== Protein content of untreated human HAP1 wild-type cells (1 to 534 of 8555) ==

HAP1 is a near-haploid human cell line derived from the chronic myeloid leukaemia line KBM-7 and is widely used for gene knockout work. Here the parental wild-type cells were grown without cytokine and analysed as whole-cell lysates, as the baseline for a study of HLA class I antigen presentation.

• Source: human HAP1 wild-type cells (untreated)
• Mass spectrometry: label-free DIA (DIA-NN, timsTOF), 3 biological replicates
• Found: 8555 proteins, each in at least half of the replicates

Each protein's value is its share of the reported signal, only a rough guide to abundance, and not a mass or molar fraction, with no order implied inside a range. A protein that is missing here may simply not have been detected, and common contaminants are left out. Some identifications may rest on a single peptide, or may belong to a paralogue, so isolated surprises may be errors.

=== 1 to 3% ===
• Actin, cytoplasmic 2 (ACTG1)
• Histone H2A type 2-A (H2AC18)
• Histone H2A type 2-B (H2AC21)
• Histone H2B type 1-C/E/F/G/I (H2BC4)
• Histone H4 (H4C1)
• Macrophage migration inhibitory factor (MIF)

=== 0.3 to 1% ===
• Elongation factor 1-alpha 2 (EEF1A2)
• Histone H1.4 (H1-4)
• Histone H3-7 (H3-7)
• Heat shock protein HSP 90-beta (HSP90AB1)
• Heat shock cognate 71 kDa protein (HSPA8)
• L-lactate dehydrogenase B chain (LDHB)
• Phosphoglycerate kinase 1 (PGK1)
• Pyruvate kinase PKM (PKM)
• Ubiquitin-ribosomal protein eS31 fusion protein (RPS27A)
• ADP/ATP translocase 3 (SLC25A6)
• Heat shock protein 75 kDa, mitochondrial (TRAP1)
• Tubulin alpha-1C chain (TUBA1C)
• Tubulin beta chain (TUBB)
• Tubulin beta-4B chain (TUBB4B)

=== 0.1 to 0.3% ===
• Cytosolic acyl coenzyme A thioester hydrolase (ACOT7)
• Beta-actin-like protein 2 (ACTBL2)
• Adenosylhomocysteinase (AHCY)
• Fructose-bisphosphate aldolase A (ALDOA)
• ATP synthase F(1) complex subunit beta, mitochondrial (ATP5F1B)
• Basigin (BSG)
• Calreticulin (CALR)
• T-complex protein 1 subunit delta (CCT4)
• T-complex protein 1 subunit epsilon (CCT5)
• T-complex protein 1 subunit zeta (CCT6A)
• T-complex protein 1 subunit eta (CCT7)
• D-dopachrome decarboxylase (DDT)
• Probable ATP-dependent RNA helicase DDX5 (DDX5)
• ATP-dependent RNA helicase A (DHX9)
• Elongation factor 1-gamma (EEF1G)
• Elongation factor 2 (EEF2)
• Eukaryotic initiation factor 4A-I (EIF4A1)
• Alpha-enolase (ENO1)
• Peptidyl-prolyl cis-trans isomerase FKBP4 (FKBP4)
• Filamin-A (FLNA)
• Glyceraldehyde-3-phosphate dehydrogenase (GAPDH)
• Rab GDP dissociation inhibitor beta (GDI2)
• Glutathione S-transferase P (GSTP1)
• Heterogeneous nuclear ribonucleoprotein A1 (HNRNPA1)
• Heterogeneous nuclear ribonucleoproteins A2/B1 (HNRNPA2B1)
• Heterogeneous nuclear ribonucleoprotein A3 (HNRNPA3)
• Heterogeneous nuclear ribonucleoproteins C1/C2 (HNRNPC)
• Heterogeneous nuclear ribonucleoprotein D0 (HNRNPD)
• Heterogeneous nuclear ribonucleoprotein H (HNRNPH1)
• Heterogeneous nuclear ribonucleoprotein K (HNRNPK)
• Heterogeneous nuclear ribonucleoprotein M (HNRNPM)
• Heterogeneous nuclear ribonucleoprotein U (HNRNPU)
• Heat shock protein HSP 90-alpha (HSP90AA1)
• Endoplasmin (HSP90B1)
• Heat shock 70 kDa protein 1A (HSPA1A/HSPA1B)
• Endoplasmic reticulum chaperone BiP (HSPA5)
• 60 kDa heat shock protein, mitochondrial (HSPD1)
• 10 kDa heat shock protein, mitochondrial (HSPE1)
• Interleukin enhancer-binding factor 2 (ILF2)
• Interleukin enhancer-binding factor 3 (ILF3)
• L-lactate dehydrogenase A chain (LDHA)
• Lamin-B1 (LMNB1)
• Malate dehydrogenase, mitochondrial (MDH2)
• Moesin (MSN)
• Myosin-9 (MYH9)
• Nucleolin (NCL)
• Nucleoside diphosphate kinase B (NME2)
• Non-POU domain-containing octamer-binding protein (NONO)
• Nucleophosmin (NPM1)
• Polyadenylate-binding protein 1 (PABPC1)
• Poly(rC)-binding protein 1 (PCBP1)
• Poly(rC)-binding protein 2 (PCBP2)
• Proliferating cell nuclear antigen (PCNA)
• Protein disulfide-isomerase A3 (PDIA3)
• Profilin-1 (PFN1)
• Prohibitin-2 (PHB2)
• Peptidyl-prolyl cis-trans isomerase A (PPIA)
• Peptidyl-prolyl cis-trans isomerase B (PPIB)
• Peroxiredoxin-1 (PRDX1)
• Polypyrimidine tract-binding protein 1 (PTBP1)
• Prothymosin alpha (PTMA)
• Small ribosomal subunit protein RACK1 (RACK1)
• GTP-binding nuclear protein Ran (RAN)
• Histone-binding protein RBBP7 (RBBP7)
• Large ribosomal subunit protein uL16 (RPL10)
• Large ribosomal subunit protein uL1 (RPL10A)
• Large ribosomal subunit protein eL13 (RPL13)
• Large ribosomal subunit protein eL18 (RPL18)
• Large ribosomal subunit protein uL23 (RPL23A)
• Large ribosomal subunit protein eL24 (RPL24)
• Ribosomal protein uL24-like (RPL26L1)
• Large ribosomal subunit protein uL15 (RPL27A)
• Large ribosomal subunit protein eL30 (RPL30)
• Large ribosomal subunit protein eL34 (RPL34)
• Large ribosomal subunit protein uL4 (RPL4)
• Large ribosomal subunit protein uL30 (RPL7)
• Large ribosomal subunit protein eL8 (RPL7A)
• Large ribosomal subunit protein uL10 (RPLP0)
• Large ribosomal subunit protein P2 (RPLP2)
• Small ribosomal subunit protein uS17 (RPS11)
• Small ribosomal subunit protein uS11 (RPS14)
• Small ribosomal subunit protein uS8 (RPS15A)
• Small ribosomal subunit protein uS9 (RPS16)
• Small ribosomal subunit protein uS13 (RPS18)
• Small ribosomal subunit protein eS19 (RPS19)
• Small ribosomal subunit protein uS5 (RPS2)
• Small ribosomal subunit protein eS25 (RPS25)
• Small ribosomal subunit protein eS27 (RPS27)
• Small ribosomal subunit protein eS28 (RPS28)
• Small ribosomal subunit protein uS3 (RPS3)
• Small ribosomal subunit protein eS4, X isoform (RPS4X)
• Small ribosomal subunit protein eS6 (RPS6)
• Small ribosomal subunit protein uS4 (RPS9)
• Small ribosomal subunit protein uS2 (RPSA)
• U1 small nuclear ribonucleoprotein 70 kDa (SNRNP70)
• Small nuclear ribonucleoprotein Sm D2 (SNRPD2)
• Serine/arginine-rich splicing factor 1 (SRSF1)
• Spermatid perinuclear RNA-binding protein (STRBP)
• T-complex protein 1 subunit alpha (TCP1)
• Transketolase (TKT)
• Triosephosphate isomerase (TPI1)
• Tubulin alpha-4A chain (TUBA4A)
• Tubulin beta-4A chain (TUBB4A)
• Ubiquitin carboxyl-terminal hydrolase isozyme L1 (UCHL1)
• Vimentin (VIM)
• X-ray repair cross-complementing protein 6 (XRCC6)
• 14-3-3 protein epsilon (YWHAE)

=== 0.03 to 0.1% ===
• Acetyl-CoA acetyltransferase, mitochondrial (ACAT1)
• Apoptotic chromatin condensation inducer in the nucleus (ACIN1)
• ATP-citrate synthase (ACLY)
• Low molecular weight phosphotyrosine protein phosphatase (ACP1)
• Actin, cytoplasmic 1 (ACTB)
• Alpha-actinin-4 (ACTN4)
• Actin-related protein 3 (ACTR3)
• Alcohol dehydrogenase class-3 (ADH5)
• Neuroblast differentiation-associated protein AHNAK (AHNAK)
• Activator of 90 kDa heat shock protein ATPase homolog 1 (AHSA1)
• Adenylate kinase 2, mitochondrial (AK2)
• Delta-1-pyrroline-5-carboxylate synthase (ALDH18A1)
• THO complex subunit 4 (ALYREF)
• Acidic leucine-rich nuclear phosphoprotein 32 family member A (ANP32A)
• Acidic leucine-rich nuclear phosphoprotein 32 family member B (ANP32B)
• Annexin A2 (ANXA2)
• Annexin A5 (ANXA5)
• Annexin A6 (ANXA6)
• Apoptosis inhibitor 5 (API5)
• Adenine phosphoribosyltransferase (APRT)
• Coatomer subunit delta (ARCN1)
• ADP-ribosylation factor 1 (ARF1)
• Rho GDP-dissociation inhibitor 1 (ARHGDIA)
• Actin-related protein 2/3 complex subunit 4 (ARPC4)
• Asparagine synthetase [glutamine-hydrolyzing] (ASNS)
• ATPase family AAA domain-containing protein 3B (ATAD3B)
• Bifunctional purine biosynthesis protein ATIC (ATIC)
• Sodium/potassium-transporting ATPase subunit alpha-1 (ATP1A1)
• Sarcoplasmic/endoplasmic reticulum calcium ATPase 2 (ATP2A2)
• ATP synthase F(1) complex subunit alpha, mitochondrial (ATP5F1A)
• ATP synthase F(1) complex subunit gamma, mitochondrial (ATP5F1C)
• ATP synthase F(1) complex subunit delta, mitochondrial (ATP5F1D)
• ATP synthase F(0) complex subunit e, mitochondrial (ATP5ME)
• ATP synthase F(0) complex subunit g, mitochondrial (ATP5MG)
• ATP synthase peripheral stalk subunit d, mitochondrial (ATP5PD)
• Barrier-to-autointegration factor (BANF1)
• Mitotic checkpoint protein BUB3 (BUB3)
• Calcyclin-binding protein (CACYBP)
• Multifunctional protein CAD (CAD)
• Calmodulin-1 (CALM1/CALM2/CALM3)
• Cullin-associated NEDD8-dissociated protein 1 (CAND1)
• Calnexin (CANX)
• Caprin-1 (CAPRIN1)
• F-actin-capping protein subunit alpha-1 (CAPZA1)
• F-actin-capping protein subunit beta (CAPZB)
• T-complex protein 1 subunit beta (CCT2)
• T-complex protein 1 subunit gamma (CCT3)
• T-complex protein 1 subunit theta (CCT8)
• Cofilin-1 (CFL1)
• Coiled-coil-helix-coiled-coil-helix domain-containing protein 2 (CHCHD2)
• Cytoskeleton-associated protein 4 (CKAP4)
• Creatine kinase B-type (CKB)
• Chloride intracellular channel protein 1 (CLIC1)
• Methylosome subunit pICln (CLNS1A)
• Clathrin light chain A (CLTA)
• Clathrin heavy chain 1 (CLTC)
• UMP-CMP kinase (CMPK1)
• Calponin-3 (CNN3)
• Coatomer subunit beta' (COPB2)
• Cytochrome c oxidase subunit 4 isoform 1, mitochondrial (COX4I1)
• Cytochrome c oxidase subunit 5A, mitochondrial (COX5A)
• Cytochrome c oxidase subunit 7A2, mitochondrial (COX7A2)
• Citrate synthase, mitochondrial (CS)
• Exportin-2 (CSE1L)
• Protein CutA (CUTA)
• Aspartate--tRNA ligase, cytoplasmic (DARS1)
• DAZ-associated protein 1 (DAZAP1)
• Drebrin (DBN1)
• DNA damage-binding protein 1 (DDB1)
• Dolichyl-diphosphooligosaccharide--protein glycosyltransferase 48 kDa subunit (DDOST)
• ATP-dependent RNA helicase DDX1 (DDX1)
• Probable ATP-dependent RNA helicase DDX17 (DDX17)
• Nucleolar RNA helicase 2 (DDX21)
• Spliceosome RNA helicase DDX39B (DDX39B)
• ATP-dependent RNA helicase DDX3X (DDX3X)
• Probable ATP-dependent RNA helicase DDX6 (DDX6)
• Protein DEK (DEK)
• ATP-dependent RNA helicase DHX15 (DHX15)
• Protein diaphanous homolog 1 (DIAPH1)
• Dihydrolipoyl dehydrogenase, mitochondrial (DLD)
• DnaJ homolog subfamily A member 2 (DNAJA2)
• Dihydropyrimidinase-related protein 2 (DPYSL2)
• Deoxyuridine 5'-triphosphate nucleotidohydrolase, mitochondrial (DUT)
• Elongation factor 1-alpha 1 (EEF1A1/EEF1A1P5)
• Elongation factor 1-beta (EEF1B2)
• Elongation factor 1-delta (EEF1D)
• 116 kDa U5 small nuclear ribonucleoprotein component (EFTUD2)
• Eukaryotic translation initiation factor 1A, X-chromosomal (EIF1AX)
• Eukaryotic translation initiation factor 2 subunit 2 (EIF2S2)
• Eukaryotic translation initiation factor 2 subunit 3 (EIF2S3)
• Eukaryotic translation initiation factor 3 subunit A (EIF3A)
• Eukaryotic translation initiation factor 3 subunit B (EIF3B)
• Eukaryotic translation initiation factor 3 subunit C (EIF3C)
• Eukaryotic translation initiation factor 3 subunit E (EIF3E)
• Eukaryotic translation initiation factor 3 subunit F (EIF3F)
• Eukaryotic translation initiation factor 3 subunit H (EIF3H)
• Eukaryotic translation initiation factor 3 subunit I (EIF3I)
• Eukaryotic initiation factor 4A-III (EIF4A3)
• Eukaryotic translation initiation factor 4B (EIF4B)
• Eukaryotic translation initiation factor 4E (EIF4E)
• Eukaryotic translation initiation factor 4 gamma 1 (EIF4G1)
• Eukaryotic translation initiation factor 4H (EIF4H)
• Eukaryotic translation initiation factor 5A-1 (EIF5A)
• ELAV-like protein 1 (ELAVL1)
• Emerin (EMD)
• Bifunctional glutamate/proline--tRNA ligase (EPRS1)
• Endoplasmic reticulum resident protein 29 (ERP29)
• S-formylglutathione hydrolase (ESD)
• Eukaryotic peptide chain release factor subunit 1 (ETF1)
• Electron transfer flavoprotein subunit alpha, mitochondrial (ETFA)
• RNA-binding protein EWS (EWSR1)
• Phenylalanine--tRNA ligase alpha subunit (FARSA)
• Phenylalanine--tRNA ligase beta subunit (FARSB)
• Fatty acid synthase (FASN)
• Ubiquitin-like FUBI-ribosomal protein eS30 fusion protein (FAU)
• rRNA 2'-O-methyltransferase fibrillarin (FBL)
• Fumarate hydratase, mitochondrial (FH)
• Peptidyl-prolyl cis-trans isomerase FKBP3 (FKBP3)
• Fascin (FSCN1)
• Far upstream element-binding protein 1 (FUBP1)
• RNA-binding protein FUS (FUS)
• Ras GTPase-activating protein-binding protein 1 (G3BP1)
• Glucose-6-phosphate 1-dehydrogenase (G6PD)
• Neutral alpha-glucosidase AB (GANAB)
• Trifunctional purine biosynthetic protein adenosine-3 (GART)
• Elongation factor G, mitochondrial (GFM1)
• Lactoylglutathione lyase (GLO1)
• Guanine nucleotide-binding protein G(i) subunit alpha-2 (GNAI2)
• Aspartate aminotransferase, mitochondrial (GOT2)
• Glucose-6-phosphate isomerase (GPI)
• Glutathione S-transferase omega-1 (GSTO1)
• General transcription factor II-I (GTF2I)
• Histone H1.2 (H1-2)
• Histone H2A.Z (H2AZ1/H2AZ2)
• Putative histone H2B type 2-C (H2BC20P/H2BC19P)
• Histone H3.1 (H3C1/H3-3A/H3C15)
• Histone deacetylase 2 (HDAC2)
• Vigilin (HDLBP)
• High mobility group protein B1 (HMGB1)
• Heterogeneous nuclear ribonucleoprotein A0 (HNRNPA0)
• Heterogeneous nuclear ribonucleoprotein A/B (HNRNPAB)
• Heterogeneous nuclear ribonucleoprotein D-like (HNRNPDL)
• Heterogeneous nuclear ribonucleoprotein F (HNRNPF)
• Heterogeneous nuclear ribonucleoprotein H3 (HNRNPH3)
• Heterogeneous nuclear ribonucleoprotein L (HNRNPL)
• Heterogeneous nuclear ribonucleoprotein R (HNRNPR)
• Hypoxanthine-guanine phosphoribosyltransferase (HPRT1)
• Putative heat shock protein HSP 90-beta 2 (HSP90AB2P)
• Heat shock 70 kDa protein 4 (HSPA4)
• Stress-70 protein, mitochondrial (HSPA9)
• Heat shock protein beta-1 (HSPB1)
• Heat shock protein 105 kDa (HSPH1)
• Isoleucine--tRNA ligase, cytoplasmic (IARS1)
• Isocitrate dehydrogenase [NADP] cytoplasmic (IDH1)
• Isocitrate dehydrogenase [NADP], mitochondrial (IDH2)
• Isocitrate dehydrogenase [NAD] subunit alpha, mitochondrial (IDH3A)
• Inosine-5'-monophosphate dehydrogenase 2 (IMPDH2)
• Importin-5 (IPO5)
• Importin-7 (IPO7)
• Jupiter microtubule associated homolog 1 (JPT1)
• Lysine--tRNA ligase (KARS1)
• KH domain-containing, RNA-binding, signal transduction-associated protein 1 (KHDRBS1)
• Far upstream element-binding protein 2 (KHSRP)
• Importin subunit alpha-1 (KPNA2)
• Importin subunit beta-1 (KPNB1)
• Lysosome-associated membrane glycoprotein 2 (LAMP2)
• Cytosol aminopeptidase (LAP3)
• Delta(14)-sterol reductase LBR (LBR)
• Protein ERGIC-53 (LMAN1)
• Prelamin-A/C (LMNA)
• Leucine-rich PPR motif-containing protein, mitochondrial (LRPPRC)
• Leucine-rich repeat-containing protein 59 (LRRC59)
• U6 snRNA-associated Sm-like protein LSm3 (LSM3)
• Tyrosine-protein kinase Lyn (LYN)
• Acyl-protein thioesterase 1 (LYPLA1)
• Core histone macro-H2A.1 (MACROH2A1)
• Protein mago nashi homolog 2 (MAGOHB)
• Microtubule-associated protein 1 light chain 3 beta 2 (MAP1LC3B2/MAP1LC3B)
• Microtubule-associated protein 4 (MAP4)
• Myristoylated alanine-rich C-kinase substrate (MARCKS)
• MARCKS-related protein (MARCKSL1)
• Methionine--tRNA ligase, cytoplasmic (MARS1)
• S-adenosylmethionine synthase isoform type-2 (MAT2A)
• Matrin-3 (MATR3)
• DNA replication licensing factor MCM2 (MCM2)
• DNA replication licensing factor MCM3 (MCM3)
• DNA replication licensing factor MCM4 (MCM4)
• DNA replication licensing factor MCM5 (MCM5)
• DNA replication licensing factor MCM6 (MCM6)
• DNA replication licensing factor MCM7 (MCM7)
• Malate dehydrogenase, cytoplasmic (MDH1)
• RNA-binding protein Musashi homolog 2 (MSI2)
• Metastasis-associated protein MTA2 (MTA2)
• Protein LYRIC (MTDH)
• C-1-tetrahydrofolate synthase, cytoplasmic (MTHFD1)
• Protein L-Myc (MYCL/MYCLP1)
• Myosin regulatory light chain 12B (MYL12B/MYL12A)
• Nascent polypeptide-associated complex subunit alpha, muscle-specific form (NACA)
• Nucleosome assembly protein 1-like 1 (NAP1L1)
• Asparagine--tRNA ligase, cytoplasmic (NARS1)
• Nuclear autoantigenic sperm protein (NASP)
• Acyl carrier protein, mitochondrial (NDUFAB1)
• NADH dehydrogenase [ubiquinone] flavoprotein 2, mitochondrial (NDUFV2)
• Puromycin-sensitive aminopeptidase (NPEPPS)
• Sterol-4-alpha-carboxylate 3-dehydrogenase, decarboxylating (NSDHL)
• RNA cytosine C(5)-methyltransferase NSUN2 (NSUN2)
• Nuclear migration protein nudC (NUDC)
• Obg-like ATPase 1 (OLA1)
• Protein disulfide-isomerase (P4HB)
• Proliferation-associated protein 2G4 (PA2G4)
• Polyadenylate-binding protein 4 (PABPC4)
• Platelet-activating factor acetylhydrolase IB subunit alpha2 (PAFAH1B2)
• Platelet-activating factor acetylhydrolase IB subunit alpha1 (PAFAH1B3)
• Bifunctional phosphoribosylaminoimidazole carboxylase/phosphoribosylaminoimidazole succinocarboxamide synthetase (PAICS)
• Parkinson disease protein 7 (PARK7)
• Poly [ADP-ribose] polymerase 1 (PARP1)
• Pyruvate dehydrogenase E1 component subunit alpha, somatic form, mitochondrial (PDHA1)
• Protein disulfide-isomerase A4 (PDIA4)
• Protein disulfide-isomerase A6 (PDIA6)
• Phosphatidylethanolamine-binding protein 1 (PEBP1)
• Phosphoribosylformylglycinamidine synthase (PFAS)
• Prefoldin subunit 2 (PFDN2)
• Phosphoglycerate mutase 1 (PGAM1)
• 6-phosphogluconate dehydrogenase, decarboxylating (PGD)
• Membrane-associated progesterone receptor component 1 (PGRMC1)
• Prohibitin 1 (PHB1)
• D-3-phosphoglycerate dehydrogenase (PHGDH)
• DNA polymerase delta catalytic subunit (POLD1)
• POTE ankyrin domain family member I (POTEI)
• Inorganic pyrophosphatase (PPA1)
• Inorganic pyrophosphatase 2, mitochondrial (PPA2)
• Peptidyl-prolyl cis-trans isomerase F, mitochondrial (PPIF)
• Serine/threonine-protein phosphatase PP1-beta catalytic subunit (PPP1CB)
• Serine/threonine-protein phosphatase 2A 65 kDa regulatory subunit A alpha isoform (PPP2R1A)
• Peroxiredoxin-2 (PRDX2)
• Thioredoxin-dependent peroxide reductase, mitochondrial (PRDX3)
• Peroxiredoxin-4 (PRDX4)
• Peroxiredoxin-6 (PRDX6)
• Glucosidase 2 subunit beta (PRKCSH)
• DNA-dependent protein kinase catalytic subunit (PRKDC)
• Protein arginine N-methyltransferase 5 (PRMT5)
• Pre-mRNA-processing-splicing factor 8 (PRPF8)
• Ribose-phosphate pyrophosphokinase 1 (PRPS1)
• Phosphoserine aminotransferase (PSAT1)
• Proteasome subunit alpha type-1 (PSMA1)
• Proteasome subunit alpha type-4 (PSMA4)
• Proteasome subunit alpha type-5 (PSMA5)
• Proteasome subunit alpha type-6 (PSMA6)
• Proteasome subunit alpha type-7 (PSMA7)
• Proteasome subunit beta type-6 (PSMB6)
• 26S proteasome regulatory subunit 7 (PSMC2)
• 26S proteasome regulatory subunit 8 (PSMC5)
• 26S proteasome non-ATPase regulatory subunit 1 (PSMD1)
• 26S proteasome non-ATPase regulatory subunit 8 (PSMD8)
• Polypyrimidine tract-binding protein 2 (PTBP2)
• Prostaglandin E synthase 3 (PTGES3)
• Parathymosin (PTMS)
• Poly(U)-binding-splicing factor PUF60 (PUF60)
• Glycogen phosphorylase, liver form (PYGL)
• Glutamine--tRNA ligase (QARS1)
• Ras-related protein Rab-11B (RAB11B)
• Ras-related protein Rab-15 (RAB15)
• Ras-related protein Rab-5C (RAB5C)
• Ras-related protein Rab-7a (RAB7A)
• Ras-related C3 botulinum toxin substrate 1 (RAC1)
• Histone-binding protein RBBP4 (RBBP4)
• RNA-binding protein 14 (RBM14)
• RNA-binding protein 3 (RBM3)
• RNA-binding protein 39 (RBM39)
• RNA-binding motif protein, X chromosome (RBMX)
• Regulator of chromosome condensation (RCC1)
• Protein RCC2 (RCC2)
• Transforming protein RhoA (RHOA)
• Rho-associated protein kinase 2 (ROCK2)
• Large ribosomal subunit protein uL5 (RPL11)
• Large ribosomal subunit protein uL11 (RPL12)
• Large ribosomal subunit protein uL13 (RPL13A)
• Large ribosomal subunit protein eL14 (RPL14)
• Large ribosomal subunit protein eL15 (RPL15)
• Large ribosomal subunit protein uL22 (RPL17)
• Large ribosomal subunit protein eL20 (RPL18A)
• Large ribosomal subunit protein eL19 (RPL19)
• Large ribosomal subunit protein eL21 (RPL21)
• Large ribosomal subunit protein eL22 (RPL22)
• Large ribosomal subunit protein uL14 (RPL23)
• Large ribosomal subunit protein eL27 (RPL27)
• Large ribosomal subunit protein eL28 (RPL28)
• Large ribosomal subunit protein eL29 (RPL29)
• Large ribosomal subunit protein uL3 (RPL3)
• Large ribosomal subunit protein eL31 (RPL31)
• Large ribosomal subunit protein eL32 (RPL32)
• Large ribosomal subunit protein uL29 (RPL35)
• Large ribosomal subunit protein eL33 (RPL35A)
• Large ribosomal subunit protein eL36 (RPL36)
• Ribosomal protein eL42-like (RPL36AL)
• Large ribosomal subunit protein eL43 (RPL37A)
• Large ribosomal subunit protein eL38 (RPL38)
• Large ribosomal subunit protein uL18 (RPL5)
• Large ribosomal subunit protein eL6 (RPL6)
• Large ribosomal subunit protein uL2 (RPL8)
• Large ribosomal subunit protein uL6 (RPL9)
• Dolichyl-diphosphooligosaccharide--protein glycosyltransferase subunit 1 (RPN1)
• Small ribosomal subunit protein eS10 (RPS10)
• Small ribosomal subunit protein eS12 (RPS12)
• Small ribosomal subunit protein uS15 (RPS13)
• Small ribosomal subunit protein uS19 (RPS15)
• Small ribosomal subunit protein eS17 (RPS17)
• Small ribosomal subunit protein uS10 (RPS20)
• Small ribosomal subunit protein eS21 (RPS21)
• Small ribosomal subunit protein uS12 (RPS23)
• Small ribosomal subunit protein uS14 (RPS29)
• Small ribosomal subunit protein eS1 (RPS3A)
• Small ribosomal subunit protein uS7 (RPS5)
• Small ribosomal subunit protein eS7 (RPS7)
• Small ribosomal subunit protein eS8 (RPS8)
• RNA-splicing ligase RtcB homolog (RTCB)
• RuvB-like 1 (RUVBL1)
• RuvB-like 2 (RUVBL2)
• Serine--tRNA ligase, cytoplasmic (SARS1)
• Succinate dehydrogenase [ubiquinone] flavoprotein subunit, mitochondrial (SDHA)
• SERPINE1 mRNA-binding protein 1 (SERBP1)
• Serpin B9 (SERPINB9)
• Protein SET (SET)
• Splicing factor 1 (SF1)
• Splicing factor 3B subunit 2 (SF3B2)
• Splicing factor 3B subunit 3 (SF3B3)
• Splicing factor, proline- and glutamine-rich (SFPQ)
• Serine hydroxymethyltransferase, mitochondrial (SHMT2)
• Neutral amino acid transporter B(0) (SLC1A5)
• Solute carrier family 25 member 3 (SLC25A3)
• ADP/ATP translocase 2 (SLC25A5)
• Amino acid transporter heavy chain SLC3A2 (SLC3A2)
• SWI/SNF-related matrix-associated actin-dependent regulator of chromatin subfamily A member 5 (SMARCA5)
• Staphylococcal nuclease domain-containing protein 1 (SND1)
• U5 small nuclear ribonucleoprotein 200 kDa helicase (SNRNP200)
• U2 small nuclear ribonucleoprotein A' (SNRPA1)
• Small nuclear ribonucleoprotein-associated proteins B and B' (SNRPB)
• Small nuclear ribonucleoprotein Sm D1 (SNRPD1)
• Small nuclear ribonucleoprotein Sm D3 (SNRPD3)
• Putative small nuclear ribonucleoprotein G-like protein 15 (SNRPGP15/SNRPG)
• Superoxide dismutase [Cu-Zn] (SOD1)
• Spermidine synthase (SRM)
• Signal recognition particle 9 kDa protein (SRP9)
• Serine/arginine-rich splicing factor 11 (SRSF11)
• Serine/arginine-rich splicing factor 2 (SRSF2)
• Serine/arginine-rich splicing factor 3 (SRSF3)
• Serine/arginine-rich splicing factor 6 (SRSF6)
• Serine/arginine-rich splicing factor 7 (SRSF7)
• Serine/arginine-rich splicing factor 9 (SRSF9)
• Single-stranded DNA-binding protein, mitochondrial (SSBP1)
• FACT complex subunit SSRP1 (SSRP1)
• Hsc70-interacting protein (ST13)
• Stress-induced-phosphoprotein 1 (STIP1)
• Stathmin (STMN1)
• Stathmin-2 (STMN2)
• Stomatin-like protein 2, mitochondrial (STOML2)
• Serine-threonine kinase receptor-associated protein (STRAP)
• Activated RNA polymerase II transcriptional coactivator p15 (SUB1)
• Heterogeneous nuclear ribonucleoprotein Q (SYNCRIP)
• Transgelin-2 (TAGLN2)
• Transaldolase (TALDO1)
• Threonine--tRNA ligase 1, cytoplasmic (TARS1)
• Thyroid hormone receptor-associated protein 3 (THRAP3)
• Nucleolysin TIAR (TIAL1)
• Transmembrane protein 33 (TMEM33)
• Lamina-associated polypeptide 2, isoform alpha (TMPO)
• Thymosin beta-4 (TMSB4X)
• Thioredoxin-related transmembrane protein 1 (TMX1)
• DNA topoisomerase 1 (TOP1)
• DNA topoisomerase 2-alpha (TOP2A)
• Tropomyosin alpha-4 chain (TPM4)
• Translationally-controlled tumor protein (TPT1)
• Transcription intermediary factor 1-beta (TRIM28)
• Multifunctional methyltransferase subunit TRM112-like protein (TRMT112)
• Tubulin-like protein alpha-4B (TUBA4B)
• Tubulin beta-2B chain (TUBB2B)
• Elongation factor Tu, mitochondrial (TUFM)
• Thioredoxin (TXN)
• Thioredoxin domain-containing protein 12 (TXNDC12)
• Thioredoxin domain-containing protein 17 (TXNDC17)
• Thioredoxin domain-containing protein 5 (TXNDC5)
• Thioredoxin-like protein 1 (TXNL1)
• Thymidylate synthase (TYMS)
• Splicing factor U2AF 35 kDa subunit (U2AF1)
• Splicing factor U2AF 65 kDa subunit (U2AF2)
• Ubiquitin-like modifier-activating enzyme 1 (UBA1)
• Ubiquitin-conjugating enzyme E2 L3 (UBE2L3)
• Ubiquitin-conjugating enzyme E2 N (UBE2N)
• Ubiquitin-conjugating enzyme E2 variant 2 (UBE2V2)
• Ubiquitin carboxyl-terminal hydrolase 5 (USP5)
• Valine--tRNA ligase (VARS1)
• Transitional endoplasmic reticulum ATPase (VCP)
• Non-selective voltage-gated ion channel VDAC1 (VDAC1)
• Non-selective voltage-gated ion channel VDAC2 (VDAC2)
• Non-selective voltage-gated ion channel VDAC3 (VDAC3)
• Vacuolar ATPase assembly integral membrane protein VMA21 (VMA21)
• Vacuolar protein sorting-associated protein 4B (VPS4B)
• Methylosome protein WDR77 (WDR77)
• Exportin-1 (XPO1)
• X-ray repair cross-complementing protein 5 (XRCC5)
• 5'-3' exoribonuclease 2 (XRN2)
• Tyrosine--tRNA ligase, cytoplasmic (YARS1)
• Y-box-binding protein 1 (YBX1)
• 14-3-3 protein beta/alpha (YWHAB)
• 14-3-3 protein theta (YWHAQ)
• 14-3-3 protein zeta/delta (YWHAZ)
• Zinc finger protein 324A (ZNF324)

The most abundant proteins are core histones, cytoplasmic actin and tubulins, the chaperones HSP90, HSC70 and BiP, and glycolytic enzymes such as pyruvate kinase, PGK1 and lactate dehydrogenase, as expected for a proliferating cultured line. Macrophage migration inhibitory factor ranks unusually high.